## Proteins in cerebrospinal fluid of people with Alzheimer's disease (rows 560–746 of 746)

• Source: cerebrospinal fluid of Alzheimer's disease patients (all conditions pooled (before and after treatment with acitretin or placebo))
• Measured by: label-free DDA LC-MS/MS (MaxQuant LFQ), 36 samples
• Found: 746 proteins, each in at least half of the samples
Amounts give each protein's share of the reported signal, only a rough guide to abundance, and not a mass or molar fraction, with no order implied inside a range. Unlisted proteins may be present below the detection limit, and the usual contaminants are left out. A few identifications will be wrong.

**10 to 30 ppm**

| symbol | protein id | name |
| --- | --- | --- |
| ACTA1/ACTC1/ACTG2/… | P68133 | Actin, alpha skeletal muscle |
| ADA2 | Q9NZK5 | Adenosine deaminase 2 |
| ADAM11 | O75078 | Disintegrin and metalloproteinase domain-containing protein 11 |
| AQP4 | P55087 | Aquaporin-4 |
| C1QTNF4 | Q9BXJ3 | Complement C1q tumor necrosis factor-related protein 4 |
| CACNA2D2 | Q9NY47 | Voltage-dependent calcium channel subunit alpha-2/delta-2 |
| CCL14 | Q16627 | C-C motif chemokine 14 |
| CDH10 | Q9Y6N8 | Cadherin-10 |
| CDH8 | P55286 | Cadherin-8 |
| CFP | P27918 | Properdin |
| CNTN6 | Q9UQ52 | Contactin-6 |
| DSG2 | Q14126 | Desmoglein-2 |
| EFNA5 | P52803 | Ephrin-A5 |
| EFNB1 | P98172 | Ephrin-B1 |
| FABP5 | Q01469 | Fatty acid-binding protein 5 |
| FBLN7 | Q53RD9 | Fibulin-7 |
| FRRS1L | Q9P0K9 | DOMON domain-containing protein FRRS1L |
| FSCN1 | Q16658 | Fascin |
| FSTL5 | Q8N475 | Follistatin-related protein 5 |
| GAA | P10253 | Lysosomal alpha-glucosidase |
| GALNT13 | Q8IUC8 | Polypeptide N-acetylgalactosaminyltransferase 13 |
| GALNT7 | Q86SF2 | N-acetylgalactosaminyltransferase 7 |
| GNS | P15586 | N-acetylglucosamine-6-sulfatase |
| HAVCR2 | Q8TDQ0 | Hepatitis A virus cellular receptor 2 |
| HPRT1 | P00492 | Hypoxanthine-guanine phosphoribosyltransferase |
| HSPA13 | P48723 | Heat shock 70 kDa protein 13 |
| IGKV3-15 | P01624 | Immunoglobulin kappa variable 3-15 |
| KIAA0319 | Q5VV43 | Dyslexia-associated protein KIAA0319 |
| LAMB1 | P07942 | Laminin subunit beta-1 |
| LAMB2 | P55268 | Laminin subunit beta-2 |
| LAMC1 | P11047 | Laminin subunit gamma-1 |
| MAG | P20916 | Myelin-associated glycoprotein |
| METRNL | Q641Q3 | Meteorin-like protein |
| MIF | P14174 | Macrophage migration inhibitory factor |
| MLEC | Q14165 | Malectin |
| MSTN | O14793 | Growth/differentiation factor 8 |
| NDRG4 | Q9ULP0 | Protein NDRG4 |
| NLGN1 | Q8N2Q7 | Neuroligin-1 |
| NPEPPS/NPEPPSL1 | P55786 | Puromycin-sensitive aminopeptidase |
| NPTN | Q9Y639 | Neuroplastin |
| NRP2 | O60462 | Neuropilin-2 |
| NSF | P46459 | Vesicle-fusing ATPase |
| NXPH1 | P58417 | Neurexophilin-1 |
| PCDH10 | Q9P2E7 | Protocadherin-10 |
| PCMT1 | P22061 | Protein-L-isoaspartate(D-aspartate) O-methyltransferase |
| PCSK2 | P16519 | Neuroendocrine convertase 2 |
| PLOD1 | Q02809 | Procollagen-lysine,2-oxoglutarate 5-dioxygenase 1 |
| PLXNB1 | O43157 | Plexin-B1 |
| PPIC | P45877 | Peptidyl-prolyl cis-trans isomerase C |
| PTPRF | P10586 | Receptor-type tyrosine-protein phosphatase F |
| PTPRR | Q15256 | Receptor-type tyrosine-protein phosphatase R |
| RELT | Q969Z4 | Tumor necrosis factor receptor superfamily member 19L |
| SCN3B | Q9NY72 | Sodium channel regulatory subunit beta-3 |
| SEMA6D | Q8NFY4 | Semaphorin-6D |
| SFRP4 | Q6FHJ7 | Secreted frizzled-related protein 4 |
| SKP1 | P63208 | S-phase kinase-associated protein 1 |
| SLITRK5 | O94991 | SLIT and NTRK-like protein 5 |
| ST8SIA3 | O43173 | Alpha-N-acetylneuraminate alpha-2,8-sialyltransferase ST8SIA3 |
| STC2 | O76061 | Stanniocalcin-2 |
| TAFA2 | Q8N3H0 | Chemokine-like protein TAFA-2 |
| TMEM25 | Q86YD3 | Transmembrane protein 25 |
| VSTM2B | A6NLU5 | V-set and transmembrane domain-containing protein 2B |
| WFDC2 | Q14508 | WAP four-disulfide core domain protein 2 |

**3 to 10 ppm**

| gene | accession | protein name |
| --- | --- | --- |
| ACVR1B | P36896 | Activin receptor type-1B |
| ADAM9 | Q13443 | Disintegrin and metalloproteinase domain-containing protein 9 |
| ADAMTS8 | Q9UP79 | A disintegrin and metalloproteinase with thrombospondin motifs 8 |
| ADGRB1 | O14514 | Adhesion G protein-coupled receptor B1 |
| ADGRB3 | O60242 | Adhesion G protein-coupled receptor B3 |
| APOF | Q13790 | Apolipoprotein F |
| ATP1B1 | P05026 | Sodium/potassium-transporting ATPase subunit beta-1 |
| ATP1B2 | P14415 | Sodium/potassium-transporting ATPase subunit beta-2 |
| B4GALT1 | P15291 | Beta-1,4-galactosyltransferase 1 |
| BCAM | P50895 | Basal cell adhesion molecule |
| BGN | P21810 | Biglycan |
| BSG | P35613 | Basigin |
| C4BPA | P04003 | C4b-binding protein alpha chain |
| CA11 | O75493 | Carbonic anhydrase-related protein 11 |
| CACNA2D3 | Q8IZS8 | Voltage-dependent calcium channel subunit alpha-2/delta-3 |
| CAMK2D | Q13557 | Calcium/calmodulin-dependent protein kinase type II subunit delta |
| CANX | P27824 | Calnexin |
| CARTPT | Q16568 | Cocaine- and amphetamine-regulated transcript protein |
| CBLN2 | Q8IUK8 | Cerebellin-2 |
| CCK | P06307 | Cholecystokinin |
| CD200 | P41217 | OX-2 membrane glycoprotein |
| CD5L | O43866 | CD5 antigen-like |
| CDH5 | P33151 | Cadherin-5 |
| CHID1 | Q9BWS9 | Chitinase domain-containing protein 1 |
| CHST10 | O43529 | Carbohydrate sulfotransferase 10 |
| CHST15 | Q7LFX5 | Carbohydrate sulfotransferase 15 |
| CLIC4 | Q9Y696 | Chloride intracellular channel protein 4 |
| COL15A1 | P39059 | Collagen alpha-1(XV) chain |
| COL6A2 | P12110 | Collagen alpha-2(VI) chain |
| CTSO | P43234 | Cathepsin O |
| DGCR2 | P98153 | Integral membrane protein DGCR2/IDD |
| DIPK1C | Q0P6D2 | Divergent protein kinase domain 1C |
| DYNLL2/DYNLL1 | Q96FJ2 | Dynein light chain 2, cytoplasmic |
| EFNB3 | Q15768 | Ephrin-B3 |
| ELN | P15502 | Elastin |
| ENPP6 | Q6UWR7 | Glycerophosphocholine cholinephosphodiesterase ENPP6 |
| EPHA10 | Q5JZY3 | Ephrin type-A receptor 10 |
| EPHA5 | P54756 | Ephrin type-A receptor 5 |
| F13A1 | P00488 | Coagulation factor XIII A chain |
| FABP3 | P05413 | Fatty acid-binding protein, heart |
| FAM171A1 | Q5VUB5 | Protein FAM171A1 |
| GALNT6 | Q8NCL4 | Polypeptide N-acetylgalactosaminyltransferase 6 |
| GGCT | O75223 | Gamma-glutamylcyclotransferase |
| GPI | P06744 | Glucose-6-phosphate isomerase |
| GPNMB | Q14956 | Transmembrane glycoprotein NMB |
| GRB2 | P62993 | Growth factor receptor-bound protein 2 |
| GRN | P28799 | Progranulin |
| H4C1 | P62805 | Histone H4 |
| HSPA8 | P11142 | Heat shock cognate 71 kDa protein |
| ICAM2 | P13598 | Intercellular adhesion molecule 2 |
| IGF2R | P11717 | Cation-independent mannose-6-phosphate receptor |
| IMPA1 | P29218 | Inositol monophosphatase 1 |
| ISLR2 | Q6UXK2 | Immunoglobulin superfamily containing leucine-rich repeat protein 2 |
| ITGBL1 | O95965 | Integrin beta-like protein 1 |
| JAM2 | P57087 | Junctional adhesion molecule B |
| KIAA0319L | Q8IZA0 | Dyslexia-associated protein KIAA0319-like protein |
| LAMA5 | O15230 | Laminin subunit alpha-5 |
| LGMN | Q99538 | Legumain |
| LIPA | P38571 | Lysosomal acid lipase/cholesteryl ester hydrolase |
| LRP11 | Q86VZ4 | Low-density lipoprotein receptor-related protein 11 |
| LRP8 | Q14114 | Low-density lipoprotein receptor-related protein 8 |
| LRRTM2 | O43300 | Leucine-rich repeat transmembrane neuronal protein 2 |
| LSR | Q86X29 | Lipolysis-stimulated lipoprotein receptor |
| MAN1B1 | Q9UKM7 | Endoplasmic reticulum mannosyl-oligosaccharide 1,2-alpha-mannosidase |
| MANEAL | Q5VSG8 | Glycoprotein endo-alpha-1,2-mannosidase-like protein |
| MDH2 | P40926 | Malate dehydrogenase, mitochondrial |
| MFGE8 | Q08431 | Lactadherin |
| MGAT2 | Q10469 | Alpha-1,6-mannosyl-glycoprotein 2-beta-N-acetylglucosaminyltransferase |
| MRC2 | Q9UBG0 | C-type mannose receptor 2 |
| MSLN | Q13421 | Mesothelin |
| MXRA8 | Q9BRK3 | Matrix remodeling-associated protein 8 |
| MYOC | Q99972 | Myocilin |
| NAGA | P17050 | Alpha-N-acetylgalactosaminidase |
| NENF | Q9UMX5 | Neudesin |
| NME1/NME2 | P15531 | Nucleoside diphosphate kinase A |
| NOTCH1 | P46531 | Neurogenic locus notch homolog protein 1 |
| NOTCH3 | Q9UM47 | Neurogenic locus notch homolog protein 3 |
| NTNG1 | Q9Y2I2 | Netrin-G1 |
| NTRK3 | Q16288 | NT-3 growth factor receptor |
| NUTF2 | P61970 | Nuclear transport factor 2 |
| PCDH7 | O60245 | Protocadherin-7 |
| PCDHGC3 | Q9UN70 | Protocadherin gamma-C3 |
| PCSK9 | Q8NBP7 | Proprotein convertase subtilisin/kexin type 9 |
| PCYOX1 | Q9UHG3 | Prenylcysteine oxidase 1 |
| PGRMC1 | O00264 | Membrane-associated progesterone receptor component 1 |
| PLOD3 | O60568 | Multifunctional procollagen lysine hydroxylase and glycosyltransferase LH3 |
| PRDX6 | P30041 | Peroxiredoxin-6 |
| PROZ | P22891 | Vitamin K-dependent protein Z |
| PRRT2 | Q7Z6L0 | Proline-rich transmembrane protein 2 |
| PRSS23 | O95084 | Serine protease 23 |
| PTPRK | Q15262 | Receptor-type tyrosine-protein phosphatase kappa |
| SDCBP | O00560 | Syntenin-1 |
| SH3BGRL3 | Q9H299 | SH3 domain-binding glutamic acid-rich-like protein 3 |
| SIAE | Q9HAT2 | Sialate O-acetylesterase |
| SLC38A10 | Q9HBR0 | Solute carrier family 38 member 10 |
| SLC5A5 | Q92911 | Sodium/iodide cotransporter |
| SMPDL3B | Q92485 | Acid sphingomyelinase-like phosphodiesterase 3b |
| SNED1 | Q8TER0 | Sushi, nidogen and EGF-like domain-containing protein 1 |
| SSC5D | A1L4H1 | Soluble scavenger receptor cysteine-rich domain-containing protein SSC5D |
| ST6GALNAC1 | Q9NSC7 | Alpha-N-acetylgalactosaminide alpha-2,6-sialyltransferase 1 |
| TFRC | P02786 | Transferrin receptor protein 1 |
| THBS1 | P07996 | Thrombospondin-1 |
| TMEM59L | Q9UK28 | Transmembrane protein 59-like |
| UBE2V1/UBE2V2 | Q13404 | Ubiquitin-conjugating enzyme E2 variant 1 |
| VIM | P08670 | Vimentin |
| VWC2 | Q2TAL6 | Brorin |
| WBP2 | Q969T9 | WW domain-binding protein 2 |
| XXYLT1 | Q8NBI6 | Xyloside xylosyltransferase 1 |
| YWHAB | P31946 | 14-3-3 protein beta/alpha |
| YWHAG | P61981 | 14-3-3 protein gamma |

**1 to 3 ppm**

| gene name | accession | description |
| --- | --- | --- |
| COL16A1 | Q07092 | Collagen alpha-1(XVI) chain |
| CPB1 | P15086 | Carboxypeptidase B |
| ESAM | Q96AP7 | Endothelial cell-selective adhesion molecule |
| GASK1A | Q9UFP1 | Golgi-associated kinase 1A |
| H2AC14/H2AC12/H2AJ/… | Q99878 | Histone H2A type 1-J |
| HAPLN4 | Q86UW8 | Hyaluronan and proteoglycan link protein 4 |
| HSPB1 | P04792 | Heat shock protein beta-1 |
| HSPE1 | P61604 | 10 kDa heat shock protein, mitochondrial |
| MAN2B2 | Q9Y2E5 | Epididymis-specific alpha-mannosidase |
| MB | P02144 | Myoglobin |
| MXRA7 | P84157 | Matrix-remodeling-associated protein 7 |
| OSCAR | Q8IYS5 | Osteoclast-associated immunoglobulin-like receptor |
| PEA15 | Q15121 | Astrocytic phosphoprotein PEA-15 |
| ZP2 | Q05996 | Zona pellucida sperm-binding protein 2 |